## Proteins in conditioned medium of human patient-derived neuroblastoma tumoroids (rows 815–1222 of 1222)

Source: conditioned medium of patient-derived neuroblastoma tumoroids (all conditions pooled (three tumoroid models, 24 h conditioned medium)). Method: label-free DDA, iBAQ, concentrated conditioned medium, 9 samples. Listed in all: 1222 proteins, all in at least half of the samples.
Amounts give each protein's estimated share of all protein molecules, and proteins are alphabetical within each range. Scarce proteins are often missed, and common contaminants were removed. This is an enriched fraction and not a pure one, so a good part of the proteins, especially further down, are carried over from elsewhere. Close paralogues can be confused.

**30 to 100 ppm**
- ABCE1
- ACO2
- ADD1
- ADI1
- AIMP1
- AKAP12
- ALDH2
- AP1B1
- APEH
- ATP1A1/ATP1A2
- ATP6AP1
- ATP6V1D
- BCCIP
- BLVRA
- BTF3
- CANT1
- CANX
- CAPZA2
- CASP3
- CBR1
- CBS
- CELSR1
- CHMP5
- CIAPIN1
- CMBL
- CNPY3
- COPS2
- COPS6
- COPS7B
- CSNK2A1
- CSRP1
- CSTF2
- DBNL
- DCTN1
- DDX5
- DNAJA1
- DPYSL4
- DYNC1H1
- EIF2B1
- EIF3C/EIF3CL
- EIF3L
- EIF5
- EIF5B
- EMILIN1
- EML4
- EPRS1
- ERP44
- FAM50A
- FSTL1
- G3BP2
- GAMT
- GLUL
- GPS1
- GRN
- HDAC2
- HNRNPUL2
- HSPA13
- HSPA4L
- HYPK
- IDH2
- IPO7
- LAMB1
- LAMP1
- LANCL1
- LIPA
- LMAN2
- LRRC59
- MACROH2A1
- MAP4
- MYG1
- MYH9
- NIF3L1
- NLN
- NRCAM
- NT5DC1
- NUMA1
- PDCD6
- PEPD
- PFAS
- PFKM
- PFKP
- PITPNA
- PNPO
- PPAT
- PPME1
- PPP3CA
- PPP4C
- PPP5C
- PSMC3
- PSMC4
- PSMC6
- PSMD12
- PSMD13
- PSMD2
- RAB10
- RAB14
- RAB2A/RAB2B
- RAD23A
- RALY
- RANBP3
- RANGAP1
- RARS1
- REEP5
- RGMB
- RNPEP
- RPS17
- RUVBL2
- RWDD1
- SCG2
- SF3B4
- SLC1A5
- SNRNP200
- SOD2
- SPOCK2
- SPOCK3
- SRSF11
- STX12
- SUGT1
- TARDBP
- TCEA1
- TCEAL3/TCEAL6
- TERF2IP
- THBS2
- THOP1
- TNPO1
- TOP1
- TP53I3
- TPM1
- TUFM
- TXNDC12
- TXNL1
- UBAP2L
- UCHL3
- UNC5C
- USP5
- VARS1
- VEGFA
- VPS26A
- VPS35
- XPO1
- YKT6

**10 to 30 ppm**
- ABCF1
- ACTL6A
- ADRM1
- ADSS2
- AIMP2
- AIP
- ALDH9A1
- ANXA6
- AP1G1
- AP1M1
- AP2M1
- APLP2
- ATXN10
- ATXN2L
- BAX
- BCLAF1
- BUD31
- C3orf20
- CAMK4
- CARS1
- CAST
- CAT
- CCAR1
- CCAR2
- CCDC12
- CDC42
- CDH4
- CDK6
- CHMP4B
- CNOT3
- COPB2
- COPE
- COPS3
- CORO1A
- CPSF7
- CRK
- CTNNB1
- CTPS1
- CTSD
- CUL3
- DAG1
- DCX
- DDX1
- DDX21
- DDX23
- DDX39A
- DDX42
- DFFA
- DHX15
- DKC1
- DNM1L
- DYNC1LI2
- EFNA5
- EIF3E
- EIF4A2
- EIF4G1
- ENAH
- ERO1A
- EXOSC9
- EXTL2
- FAHD1
- FAM98B
- FARSA
- FARSB
- FIP1L1
- FKBP5
- FSD1
- FTO
- FXR1
- GART
- GCLC
- GLG1
- GMPS
- GNAI3/GNAI1
- GNPDA2
- GRPEL1
- GSPT1
- GSTM2
- GSTM3
- HACD3
- HAT1
- HCFC1
- HDGFL2
- HGS
- HPCAL1/HPCA
- HYOU1
- IAH1
- IARS1
- INA
- IRF2BP2
- IST1
- ISYNA1
- KIF21A
- KPNA2
- L1CAM
- LAMA4
- LARS1
- LIN7C/LIN7A
- LSM14A
- LSM4
- MACF1
- MAPRE2
- MARS1
- MAT2B
- MCM5
- MCM7
- MFAP1
- MINPP1
- MYEF2
- NAMPT
- NANS
- NCAN
- NCBP1
- NEFL
- NEFM
- NFASC
- NIPSNAP1
- NOLC1
- NRXN2
- NUCB2
- NXN
- PABPC4
- PAK2
- PGLS
- PGM1
- PIR
- PLRG1
- PLTP
- PNN
- PPIH
- PPP1CC
- PPP2R2A/PPP2R2D
- PPP6C
- PREPL
- PRKAR2A
- PRKDC
- PRPF40A
- PRPF8
- PRPS1
- PRPSAP2
- PSMC1
- PSMD1
- PSMD6
- PTGFRN
- PTK7
- PTPN11
- PURB
- PYGB
- RAB6A
- RAP1B/RAP1A
- RBFOX2
- RBM10
- RBM25
- RBM4/RBM4B
- RCOR1/RCOR3
- RECQL
- RNH1
- RNMT
- RSL1D1
- RTN4
- SAP30BP
- SART1
- SEC23A
- SERPINI1
- SEZ6L
- SEZ6L2
- SMARCC2
- SMARCE1
- SNW1
- STAM
- STXBP1
- SUPT5H
- THRAP3
- THUMPD1
- TIPRL
- TMEM132A
- TP53BP1
- TRIM2
- TTLL12
- TUBB4A
- TWF1
- TWF2
- TXLNA
- UBE2G1
- UBE2R2
- UBTF
- UPF1
- VCL
- VTA1
- WBP11
- WDR1
- XPNPEP1
- XRN2
- YARS1
- YTHDF1/YTHDF3
- ZC3H15

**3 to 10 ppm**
- ACE
- ACIN1
- AEBP1
- ANK2
- AP2A2
- ATRN
- CACHD1
- CAD
- CD2BP2
- CEP170
- CLINT1
- CLSTN2
- COPA
- COPB1
- COPG1
- CPPED1
- DDX3X
- DNMT1
- DYNC1LI1
- FERMT2
- FLNB
- G6PD
- GDAP1L1
- GTF2F1
- HDHD2
- IDE
- KIF23
- LARP1
- MAP4K4
- MTREX
- NES
- NOP56
- NRP1
- NSF
- OAT
- OXCT1
- PAF1
- PAPSS1
- PGM2
- PLXNB2
- PREP
- PRMT5
- PRP4K
- PTPRF
- RAP1GDS1
- SEC24C
- SEPTIN5
- SMARCA4
- SMC1A
- SMC3
- SPAG9
- SRP68
- SRRM2
- TCERG1
- TCOF1
- TOP2B
- TTYH3
- UBE2O
- USO1
- USP39
- USP7
- XIRP2

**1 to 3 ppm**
- CKAP5
- FBN1
- NCAPD2
- PRRC2C
- SLIT3
- SPTBN2
- TOP2A
- USP15
- ZC3H4